Rhox2a – Reproductive homeobox 2A, Mus musculus

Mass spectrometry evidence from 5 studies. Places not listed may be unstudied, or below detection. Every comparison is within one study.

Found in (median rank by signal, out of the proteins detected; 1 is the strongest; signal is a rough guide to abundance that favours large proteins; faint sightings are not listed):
- spermatogonia [#2400 of 4600 (1 study)]
- testis [#3700 of 8900 (2 studies, 2700 to 4800)]

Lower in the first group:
- XO vs XX wild type, in female 1.8 XX mouse embryonic stem cells: quantified only in XX wild type (n=6)
- Klhl13 and Dusp9 heterozygous deletion vs XX wild type, in female 1.8 XX mouse embryonic stem cells: 1.9× (n=6)
- postnatal day 5 vs day 2, in oocytes isolated from mouse ovaries: 7.5× (n=6)